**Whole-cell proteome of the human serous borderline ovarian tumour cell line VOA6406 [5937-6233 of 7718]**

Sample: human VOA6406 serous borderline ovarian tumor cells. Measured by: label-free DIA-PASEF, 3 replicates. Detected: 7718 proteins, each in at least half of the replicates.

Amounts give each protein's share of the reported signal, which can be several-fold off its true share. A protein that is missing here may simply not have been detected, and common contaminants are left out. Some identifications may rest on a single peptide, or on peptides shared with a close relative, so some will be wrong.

| Symbol | Protein id | Protein | Amount (ppm) |
| --- | --- | --- | --- |
| CCDC102A | Q96A19 | Coiled-coil domain-containing protein 102A | 13 |
| MARCKSL1 | P49006 | MARCKS-related protein | 13 |
| RUNDC1 | Q96C34 | RUN domain-containing protein 1 | 13 |
| FKRP | Q9H9S5 | Ribitol 5-phosphate transferase FKRP | 13 |
| CDK5RAP1 | Q96SZ6 | Mitochondrial tRNA methylthiotransferase CDK5RAP1 | 13 |
| P3H3 | Q8IVL6 | Prolyl 3-hydroxylase 3 | 13 |
| PRXL2C | Q7RTV5 | Peroxiredoxin-like 2C | 13 |
| GULP1 | Q9UBP9 | PTB domain-containing engulfment adapter protein 1 | 13 |
| ACSS3 | Q9H6R3 | Acyl-CoA synthetase short-chain family member 3, mitochondrial | 13 |
| KLK6 | Q92876 | Kallikrein-6 | 13 |
| PDZD8 | Q8NEN9 | PDZ domain-containing protein 8 | 13 |
| PWWP2A | Q96N64 | PWWP domain-containing protein 2A | 13 |
| IGSF8 | Q969P0 | Immunoglobulin superfamily member 8 | 13 |
| NRBP2 | Q9NSY0 | Nuclear receptor-binding protein 2 | 13 |
| APTX | Q7Z2E3 | Aprataxin | 13 |
| ROGDI | Q9GZN7 | Protein rogdi homolog | 13 |
| AP1AR | Q63HQ0 | AP-1 complex-associated regulatory protein | 13 |
| PTDSS2 | Q9BVG9 | Phosphatidylserine synthase 2 | 13 |
| MRTFB | Q9ULH7 | Myocardin-related transcription factor B | 13 |
| SLC27A2 | O14975 | Long-chain fatty acid transport protein 2 | 13 |
| CASTOR2 | A6NHX0 | Cytosolic arginine sensor for mTORC1 subunit 2 | 13 |
| NAV3 | Q8IVL0 | Neuron navigator 3 | 13 |
| IDUA | P35475 | Alpha-L-iduronidase | 13 |
| TRNAU1AP | Q9NX07 | tRNA selenocysteine 1-associated protein 1 | 13 |
| PLEKHA7 | Q6IQ23 | Pleckstrin homology domain-containing family A member 7 | 13 |
| DDHD2 | O94830 | Triacylglycerol hydrolase DDHD2 | 13 |
| UCKL1 | Q9NWZ5 | Uridine-cytidine kinase-like 1 | 13 |
| TNFAIP3 | P21580 | Tumor necrosis factor alpha-induced protein 3 | 13 |
| TEX2 | Q8IWB9 | Testis-expressed protein 2 | 13 |
| WDSUB1 | Q8N9V3 | WD repeat, SAM and U-box domain-containing protein 1 | 13 |
| RGL2 | O15211 | Ral guanine nucleotide dissociation stimulator-like 2 | 13 |
| CHML | P26374 | Rab proteins geranylgeranyltransferase component A 2 | 13 |
| FHIT | P49789 | Bis(5'-adenosyl)-triphosphatase | 13 |
| GPR89A/GPR89B | B7ZAQ6 | Golgi pH regulator A | 13 |
| PLEKHA2 | Q9HB19 | Pleckstrin homology domain-containing family A member 2 | 13 |
| RAD51AP1 | Q96B01 | RAD51-associated protein 1 | 13 |
| PPTC7 | Q8NI37 | Protein phosphatase PTC7 homolog | 13 |
| ABHD16A | O95870 | Phosphatidylserine lipase ABHD16A | 13 |
| ZNF292 | O60281 | Zinc finger protein 292 | 13 |
| ANGEL2 | Q5VTE6 | Protein angel homolog 2 | 13 |
| PAN2 | Q504Q3 | PAN2-PAN3 deadenylation complex catalytic subunit PAN2 | 13 |
| TRAPPC6B | Q86SZ2 | Trafficking protein particle complex subunit 6B | 13 |
| HAUS2 | Q9NVX0 | HAUS augmin-like complex subunit 2 | 13 |
| PKMYT1 | Q99640 | Membrane-associated tyrosine- and threonine-specific cdc2-inhibitory kinase | 13 |
| SLC2A6 | Q9UGQ3 | Solute carrier family 2, facilitated glucose transporter member 6 | 13 |
| SDHD | O14521 | Succinate dehydrogenase [ubiquinone] cytochrome b small subunit, mitochondrial | 13 |
| DAPK3 | O43293 | Death-associated protein kinase 3 | 13 |
| ITFG2 | Q969R8 | KICSTOR complex protein ITFG2 | 13 |
| SUPT7L | O94864 | STAGA complex 65 subunit gamma | 13 |
| MTRF1L | Q9UGC7 | Peptide chain release factor 1-like, mitochondrial | 13 |
| EPB41L3 | Q9Y2J2 | Band 4.1-like protein 3 | 13 |
| CCDC88C | Q9P219 | Protein Daple | 13 |
| KLHL42 | Q9P2K6 | Kelch-like protein 42 | 13 |
| SNAPC4 | Q5SXM2 | snRNA-activating protein complex subunit 4 | 13 |
| ZNHIT1 | O43257 | Zinc finger HIT domain-containing protein 1 | 13 |
| LATS1 | O95835 | Serine/threonine-protein kinase LATS1 | 13 |
| MED25 | Q71SY5 | Mediator of RNA polymerase II transcription subunit 25 | 13 |
| PTX3 | P26022 | Pentraxin-related protein PTX3 | 13 |
| KBTBD4 | Q9NVX7 | Kelch repeat and BTB domain-containing protein 4 | 13 |
| AKTIP | Q9H8T0 | AKT-interacting protein | 13 |
| RXRB | P28702 | Retinoic acid receptor RXR-beta | 13 |
| CAPN5 | O15484 | Calpain-5 | 13 |
| MPP7 | Q5T2T1 | MAGUK p55 subfamily member 7 | 13 |
| PDE2A | O00408 | cGMP-dependent 3',5'-cyclic phosphodiesterase | 13 |
| TADA1 | Q96BN2 | Transcriptional adapter 1 | 13 |
| DPP8 | Q6V1X1 | Dipeptidyl peptidase 8 | 13 |
| POLR3F | Q9H1D9 | DNA-directed RNA polymerase III subunit RPC6 | 13 |
| GTF2H4 | Q92759 | General transcription factor IIH subunit 4 | 13 |
| GABARAP | O95166 | Gamma-aminobutyric acid receptor-associated protein | 13 |
| MBNL1 | Q9NR56 | Muscleblind-like protein 1 | 13 |
| CLK3 | P49761 | Dual specificity protein kinase CLK3 | 13 |
| L3MBTL3 | Q96JM7 | Lethal(3)malignant brain tumor-like protein 3 | 13 |
| SRR | Q9GZT4 | Serine racemase | 13 |
| PITPNC1 | Q9UKF7 | Cytoplasmic phosphatidylinositol transfer protein 1 | 13 |
| SLC44A2 | Q8IWA5 | Choline transporter-like protein 2 | 13 |
| MIB1 | Q86YT6 | E3 ubiquitin-protein ligase MIB1 | 13 |
| ACYP2 | P14621 | Acylphosphatase-2 | 13 |
| ADPGK | Q9BRR6 | ADP-dependent glucokinase | 13 |
| LACC1 | Q8IV20 | Purine nucleoside phosphorylase LACC1 | 12 |
| PMS1 | P54277 | PMS1 protein homolog 1 | 12 |
| SHROOM3 | Q8TF72 | Protein Shroom3 | 12 |
| OTUD5 | Q96G74 | OTU domain-containing protein 5 | 12 |
| ARNT | P27540 | Aryl hydrocarbon receptor nuclear translocator | 12 |
| GID4 | Q8IVV7 | Glucose-induced degradation protein 4 homolog | 12 |
| ING3 | Q9NXR8 | Inhibitor of growth protein 3 | 12 |
| SIN3B | O75182 | Paired amphipathic helix protein Sin3b | 12 |
| PPP3CB | P16298 | Serine/threonine-protein phosphatase 2B catalytic subunit beta isoform | 12 |
| INPP4A | Q96PE3 | Inositol polyphosphate-4-phosphatase type I A | 12 |
| CENPU | Q71F23 | Centromere protein U | 12 |
| DENND1A | Q8TEH3 | DENN domain-containing protein 1A | 12 |
| NRCAM | Q92823 | Neuronal cell adhesion molecule | 12 |
| SLC34A2 | O95436 | Sodium-dependent phosphate transport protein 2B | 12 |
| LENG9 | Q96B70 | Leukocyte receptor cluster member 9 | 12 |
| EEPD1 | Q7L9B9 | Endonuclease/exonuclease/phosphatase family domain-containing protein 1 | 12 |
| DPYSL4 | O14531 | Dihydropyrimidinase-related protein 4 | 12 |
| PRKRIP1 | Q9H875 | PRKR-interacting protein 1 | 12 |
| DEGS1 | O15121 | Sphingolipid delta(4)-desaturase DES1 | 12 |
| KLF4 | O43474 | Krueppel-like factor 4 | 12 |
| GRAMD1C | Q8IYS0 | Protein Aster-C | 12 |
| FBXW11 | Q9UKB1 | F-box/WD repeat-containing protein 11 | 12 |
| RAD54L2 | Q9Y4B4 | Helicase ARIP4 | 12 |
| KIFC3 | Q9BVG8 | Kinesin-like protein KIFC3 | 12 |
| KCTD1 | Q719H9 | BTB/POZ domain-containing protein KCTD1 | 12 |
| NAT1 | P18440 | Arylamine N-acetyltransferase 1 | 12 |
| YOD1 | Q5VVQ6 | Ubiquitin thioesterase OTU1 | 12 |
| CCNT2 | O60583 | Cyclin-T2 | 12 |
| MED12 | Q93074 | Mediator of RNA polymerase II transcription subunit 12 | 12 |
| UBE2L6 | O14933 | Ubiquitin/ISG15-conjugating enzyme E2 L6 | 12 |
| PIAS4 | Q8N2W9 | E3 SUMO-protein ligase PIAS4 | 12 |
| VEZT | Q9HBM0 | Vezatin | 12 |
| SELENOK | Q9Y6D0 | Selenoprotein K | 12 |
| ELF3 | P78545 | ETS-related transcription factor Elf-3 | 12 |
| PHC3 | Q8NDX5 | Polyhomeotic-like protein 3 | 12 |
| TNS2 | Q63HR2 | Tensin-2 | 12 |
| KBTBD11 | O94819 | Kelch repeat and BTB domain-containing protein 11 | 12 |
| CCND2 | P30279 | G1/S-specific cyclin-D2 | 12 |
| CLSTN3 | Q9BQT9 | Calsyntenin-3 | 12 |
| TSPAN15 | O95858 | Tetraspanin-15 | 12 |
| FAM120C | Q9NX05 | Constitutive coactivator of PPAR-gamma-like protein 2 | 12 |
| AMBRA1 | Q9C0C7 | Activating molecule in BECN1-regulated autophagy protein 1 | 12 |
| CNTNAP1 | P78357 | Contactin-associated protein 1 | 12 |
| CDH6 | P55285 | Cadherin-6 | 12 |
| EMSY | Q7Z589 | BRCA2-interacting transcriptional repressor EMSY | 12 |
| TMEM41A | Q96HV5 | Transmembrane protein 41A | 12 |
| URGCP | Q8TCY9 | Up-regulator of cell proliferation | 12 |
| JMJD1C | Q15652 | Probable JmjC domain-containing histone demethylation protein 2C | 12 |
| ALS2 | Q96Q42 | Alsin | 12 |
| MED7 | O43513 | Mediator of RNA polymerase II transcription subunit 7 | 12 |
| IFT46 | Q9NQC8 | Intraflagellar transport protein 46 homolog | 12 |
| KDM2B | Q8NHM5 | Lysine-specific demethylase 2B | 12 |
| KAT2A | Q92830 | Histone acetyltransferase KAT2A | 12 |
| MRPL17 | Q9NRX2 | Large ribosomal subunit protein bL17m | 12 |
| NAV1 | Q8NEY1 | Neuron navigator 1 | 12 |
| EP300 | Q09472 | Histone acetyltransferase p300 | 12 |
| SBF1 | O95248 | Myotubularin-related protein 5 | 12 |
| UBIAD1 | Q9Y5Z9 | UbiA prenyltransferase domain-containing protein 1 | 12 |
| DENND6A | Q8IWF6 | Protein DENND6A | 12 |
| ADAP1 | O75689 | Arf-GAP with dual PH domain-containing protein 1 | 12 |
| SNX14 | Q9Y5W7 | Sorting nexin-14 | 12 |
| GNA15 | P30679 | Guanine nucleotide-binding protein subunit alpha-15 | 12 |
| MRPL16 | Q9NX20 | Large ribosomal subunit protein uL16m | 12 |
| GPS2 | Q13227 | G protein pathway suppressor 2 | 12 |
| DGAT1 | O75907 | Diacylglycerol O-acyltransferase 1 | 12 |
| MRPL42 | Q9Y6G3 | Large ribosomal subunit protein mL42 | 12 |
| FOXM1 | Q08050 | Forkhead box protein M1 | 12 |
| NTAQ1 | Q96HA8 | Protein N-terminal glutamine amidohydrolase | 12 |
| BMP2K | Q9NSY1 | BMP-2-inducible protein kinase | 12 |
| NEGR1 | Q7Z3B1 | Neuronal growth regulator 1 | 12 |
| ZBTB44 | Q8NCP5 | Zinc finger and BTB domain-containing protein 44 | 12 |
| KANSL2 | Q9H9L4 | KAT8 regulatory NSL complex subunit 2 | 12 |
| HDAC8 | Q9BY41 | Histone deacetylase 8 | 12 |
| KLC3 | Q6P597 | Kinesin light chain 3 | 12 |
| LMBRD2 | Q68DH5 | G-protein coupled receptor-associated protein LMBRD2 | 12 |
| RPUSD4 | Q96CM3 | Pseudouridylate synthase RPUSD4, mitochondrial | 12 |
| UNC13B | O14795 | Protein unc-13 homolog B | 12 |
| SDC1 | P18827 | Syndecan-1 | 12 |
| KLF16 | Q9BXK1 | Krueppel-like factor 16 | 12 |
| RNF4 | P78317 | E3 ubiquitin-protein ligase RNF4 | 12 |
| SGTB | Q96EQ0 | Small glutamine-rich tetratricopeptide repeat-containing protein beta | 12 |
| ZNF106 | Q9H2Y7 | Zinc finger protein 106 | 12 |
| IKBKB | O14920 | Inhibitor of nuclear factor kappa-B kinase subunit beta | 12 |
| NOTCH1 | P46531 | Neurogenic locus notch homolog protein 1 | 12 |
| NFIX | Q14938 | Nuclear factor 1 X-type | 12 |
| PHF8 | Q9UPP1 | Histone lysine demethylase PHF8 | 12 |
| DDR1 | Q08345 | Epithelial discoidin domain-containing receptor 1 | 12 |
| MEN1 | O00255 | Menin | 12 |
| CACTIN | Q8WUQ7 | Splicing factor Cactin | 12 |
| ENGASE | Q8NFI3 | Cytosolic endo-beta-N-acetylglucosaminidase | 12 |
| TJP3 | O95049 | Tight junction protein ZO-3 | 12 |
| AHCYL2 | Q96HN2 | Adenosylhomocysteinase 3 | 12 |
| DYNC2H1 | Q8NCM8 | Cytoplasmic dynein 2 heavy chain 1 | 12 |
| GRK6 | P43250 | G protein-coupled receptor kinase 6 | 12 |
| SETMAR | Q53H47 | Histone-lysine N-methyltransferase SETMAR | 12 |
| JPH1 | Q9HDC5 | Junctophilin-1 | 12 |
| CDCA2 | Q69YH5 | Cell division cycle-associated protein 2 | 12 |
| ITM2B | Q9Y287 | Integral membrane protein 2B | 12 |
| SNAP47 | Q5SQN1 | Synaptosomal-associated protein 47 | 12 |
| PTPN2 | P17706 | Tyrosine-protein phosphatase non-receptor type 2 | 12 |
| CALCOCO1 | Q9P1Z2 | Calcium-binding and coiled-coil domain-containing protein 1 | 12 |
| L1RE1 | Q9UN81 | LINE-1 retrotransposable element ORF1 protein | 12 |
| SPARC | P09486 | SPARC | 12 |
| KLHL7 | Q8IXQ5 | Kelch-like protein 7 | 12 |
| NMI | Q13287 | N-myc-interactor | 12 |
| COMTD1 | Q86VU5 | Catechol O-methyltransferase domain-containing protein 1 | 12 |
| NEK1 | Q96PY6 | Serine/threonine-protein kinase Nek1 | 12 |
| MAP4K3 | Q8IVH8 | Mitogen-activated protein kinase kinase kinase kinase 3 | 12 |
| PTAR1 | Q7Z6K3 | Protein prenyltransferase alpha subunit repeat-containing protein 1 | 12 |
| LY75 | O60449 | Lymphocyte antigen 75 | 12 |
| PMS2 | P54278 | Mismatch repair endonuclease PMS2 | 12 |
| TRAFD1 | O14545 | TRAF-type zinc finger domain-containing protein 1 | 12 |
| LMTK2 | Q8IWU2 | Serine/threonine-protein kinase LMTK2 | 12 |
| PCBP4 | P57723 | Poly(rC)-binding protein 4 | 12 |
| CHM | P24386 | Rab proteins geranylgeranyltransferase component A 1 | 12 |
| LZTS2 | Q9BRK4 | Leucine zipper putative tumor suppressor 2 | 12 |
| CST6 | Q15828 | Cystatin-M | 12 |
| CEACAM1 | P13688 | Cell adhesion molecule CEACAM1 | 12 |
| PAGR1 | Q9BTK6 | PAXIP1-associated glutamate-rich protein 1 | 12 |
| NDUFAF5 | Q5TEU4 | Arginine-hydroxylase NDUFAF5, mitochondrial | 12 |
| TTI1 | O43156 | TELO2-interacting protein 1 homolog | 12 |
| WASHC3 | Q9Y3C0 | WASH complex subunit 3 | 12 |
| DUS1L | Q6P1R4 | tRNA-dihydrouridine(16/17) synthase [NAD(P)(+)]-like | 12 |
| NDUFB7 | P17568 | NADH dehydrogenase [ubiquinone] 1 beta subcomplex subunit 7 | 12 |
| SPRY1 | O43609 | Protein sprouty homolog 1 | 12 |
| NDRG1 | Q92597 | Protein NDRG1 | 12 |
| MMS22L | Q6ZRQ5 | Protein MMS22-like | 12 |
| RAPGEF3 | O95398 | Rap guanine nucleotide exchange factor 3 | 12 |
| C2CD3 | Q4AC94 | C2 domain-containing protein 3 | 12 |
| YIF1A | O95070 | Protein YIF1A | 12 |
| CLMN | Q96JQ2 | Calmin | 12 |
| KIAA1671 | Q9BY89 | Uncharacterized protein KIAA1671 | 12 |
| TVP23B | Q9NYZ1 | Golgi apparatus membrane protein TVP23 homolog B | 12 |
| CETN3 | O15182 | Centrin-3 | 12 |
| IFT56 | A0AVF1 | Intraflagellar transport protein 56 | 12 |
| TEAD4 | Q15561 | Transcriptional enhancer factor TEF-3 | 12 |
| HAUS3 | Q68CZ6 | HAUS augmin-like complex subunit 3 | 12 |
| SDHC | Q99643 | Succinate dehydrogenase cytochrome b560 subunit, mitochondrial | 12 |
| HMGCL | P35914 | Hydroxymethylglutaryl-CoA lyase, mitochondrial | 12 |
| TRAF3 | Q13114 | TNF receptor-associated factor 3 | 12 |
| ASPM | Q8IZT6 | Abnormal spindle-like microcephaly-associated protein | 12 |
| COPZ2 | Q9P299 | Coatomer subunit zeta-2 | 12 |
| NUDT11 | Q96G61 | Diphosphoinositol polyphosphate phosphohydrolase 3-beta | 12 |
| KIN | O60870 | DNA/RNA-binding protein KIN17 | 12 |
| CWF19L2 | Q2TBE0 | CWF19-like protein 2 | 12 |
| SEMA4B | Q9NPR2 | Semaphorin-4B | 12 |
| CRABP1 | P29762 | Cellular retinoic acid-binding protein 1 | 12 |
| AFG2B | Q9BVQ7 | ATPase family gene 2 protein homolog B | 12 |
| NPRL3 | Q12980 | GATOR1 complex protein NPRL3 | 12 |
| CHUK | O15111 | Inhibitor of nuclear factor kappa-B kinase subunit alpha | 12 |
| GEN1 | Q17RS7 | Flap endonuclease GEN homolog 1 | 12 |
| COQ8B | Q96D53 | Atypical kinase COQ8B, mitochondrial | 12 |
| MEA1 | Q16626 | Male-enhanced antigen 1 | 12 |
| ZDHHC3 | Q9NYG2 | Palmitoyltransferase ZDHHC3 | 12 |
| KCTD14 | Q9BQ13 | BTB/POZ domain-containing protein KCTD14 | 12 |
| IPO13 | O94829 | Importin-13 | 12 |
| ZNF574 | Q6ZN55 | Zinc finger protein 574 | 12 |
| PPP1R13B | Q96KQ4 | Apoptosis-stimulating of p53 protein 1 | 11 |
| CADM4 | Q8NFZ8 | Cell adhesion molecule 4 | 11 |
| ATG2B | Q96BY7 | Autophagy-related protein 2 homolog B | 11 |
| COQ3 | Q9NZJ6 | Ubiquinone biosynthesis O-methyltransferase, mitochondrial | 11 |
| RALBP1 | Q15311 | RalA-binding protein 1 | 11 |
| SLC41A3 | Q96GZ6 | Solute carrier family 41 member 3 | 11 |
| CLYBL | Q8N0X4 | Citramalyl-CoA lyase, mitochondrial | 11 |
| CCNL1 | Q9UK58 | Cyclin-L1 | 11 |
| MAPKAPK2 | P49137 | MAP kinase-activated protein kinase 2 | 11 |
| MITD1 | Q8WV92 | MIT domain-containing protein 1 | 11 |
| TMPPE | Q6ZT21 | Transmembrane protein with metallophosphoesterase domain | 11 |
| GLCE | O94923 | D-glucuronyl C5-epimerase | 11 |
| CBR4 | Q8N4T8 | 3-oxoacyl-[acyl-carrier-protein] reductase | 11 |
| FRMD4A | Q9P2Q2 | FERM domain-containing protein 4A | 11 |
| EIF4E2 | O60573 | Eukaryotic translation initiation factor 4E type 2 | 11 |
| ADIPOR2 | Q86V24 | Adiponectin receptor protein 2 | 11 |
| GALNT3 | Q14435 | Polypeptide N-acetylgalactosaminyltransferase 3 | 11 |
| ACSS1 | Q9NUB1 | Acetyl-coenzyme A synthetase 2-like, mitochondrial | 11 |
| L1CAM | P32004 | Neural cell adhesion molecule L1 | 11 |
| KBTBD2 | Q8IY47 | Kelch repeat and BTB domain-containing protein 2 | 11 |
| CD164 | Q04900 | Sialomucin core protein 24 | 11 |
| PHLDA1 | Q8WV24 | Pleckstrin homology-like domain family A member 1 | 11 |
| BAG1 | Q99933 | BAG family molecular chaperone regulator 1 | 11 |
| AP4B1 | Q9Y6B7 | AP-4 complex subunit beta-1 | 11 |
| RAB19 | A4D1S5 | Ras-related protein Rab-19 | 11 |
| PRR12 | Q9ULL5 | Proline-rich protein 12 | 11 |
| MELTF | P08582 | Melanotransferrin | 11 |
| TDRD3 | Q9H7E2 | Tudor domain-containing protein 3 | 11 |
| SLC35A3 | Q9Y2D2 | UDP-N-acetylglucosamine transporter | 11 |
| ZHX1 | Q9UKY1 | Zinc fingers and homeoboxes protein 1 | 11 |
| SOWAHC | Q53LP3 | Ankyrin repeat domain-containing protein SOWAHC | 11 |
| HIPK2 | Q9H2X6 | Homeodomain-interacting protein kinase 2 | 11 |
| ADAMTS9 | Q9P2N4 | A disintegrin and metalloproteinase with thrombospondin motifs 9 | 11 |
| ZFX | P17010 | Zinc finger X-chromosomal protein | 11 |
| MED29 | Q9NX70 | Mediator of RNA polymerase II transcription subunit 29 | 11 |
| TCEAL3 | Q969E4 | Transcription elongation factor A protein-like 3 | 11 |
| RXRA | P19793 | Retinoic acid receptor RXR-alpha | 11 |
| AGPAT4 | Q9NRZ5 | 1-acyl-sn-glycerol-3-phosphate acyltransferase delta | 11 |
| TGIF2 | Q9GZN2 | Homeobox protein TGIF2 | 11 |
| WDR86 | Q86TI4 | WD repeat-containing protein 86 | 11 |
| CRABP2 | P29373 | Cellular retinoic acid-binding protein 2 | 11 |
| NOG | Q13253 | Noggin | 11 |
| TEDC1 | Q86SX3 | Tubulin epsilon and delta complex protein 1 | 11 |
| RAD17 | O75943 | Cell cycle checkpoint protein RAD17 | 11 |
| CINP | Q9BW66 | Cyclin-dependent kinase 2-interacting protein | 11 |
| MAP3K11 | Q16584 | Mitogen-activated protein kinase kinase kinase 11 | 11 |
| MPP1 | Q00013 | 55 kDa erythrocyte membrane protein | 11 |
| ABCD4 | O14678 | Lysosomal cobalamin transporter ABCD4 | 11 |
| STK38L | Q9Y2H1 | Serine/threonine-protein kinase 38-like | 11 |
| CSTF2T | Q9H0L4 | Cleavage stimulation factor subunit 2 tau variant | 11 |
| MTFR1 | Q15390 | Mitochondrial fission regulator 1 | 11 |
| MED21 | Q13503 | Mediator of RNA polymerase II transcription subunit 21 | 11 |
| NAA38 | Q9BRA0 | N-alpha-acetyltransferase 38, NatC auxiliary subunit | 11 |
| INTS8 | Q75QN2 | Integrator complex subunit 8 | 11 |
| DCP2 | Q8IU60 | m7GpppN-mRNA hydrolase | 11 |
| CNNM4 | Q6P4Q7 | Metal transporter CNNM4 | 11 |
| SNCB | Q16143 | Beta-synuclein | 11 |
| FAM204A | Q9H8W3 | Protein FAM204A | 11 |
| CLEC16A | Q2KHT3 | Protein CLEC16A | 11 |
| MIS18BP1 | Q6P0N0 | Mis18-binding protein 1 | 11 |
| TGFBRAP1 | Q8WUH2 | Transforming growth factor-beta receptor-associated protein 1 | 11 |
| NUDT8 | Q8WV74 | Mitochondrial coenzyme A diphosphatase NUDT8 | 11 |